ALG9 Alpha-1,2-mannosyltransferase ALG9, Arabidopsis thaliana

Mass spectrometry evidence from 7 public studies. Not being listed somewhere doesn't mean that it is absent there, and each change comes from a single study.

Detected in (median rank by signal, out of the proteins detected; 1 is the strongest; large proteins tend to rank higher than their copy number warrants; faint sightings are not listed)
• root: no. 2600 of 7600 (3 studies, 1800 to 3900)
• mature pollen: no. 1900 of 3700 (1 study)
• seed: no. 3700 of 7800 (1 study)
• seedling: no. 3200 of 5100 (2 studies, 2600 to 3700)

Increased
• seeds of Arabidopsis thaliana accession Cvi-0 vs seeds of Arabidopsis thaliana accession Col-0; Cvi-0 vs Col-0, imbibed seeds, monosomal fraction: 2.3-fold (n=3)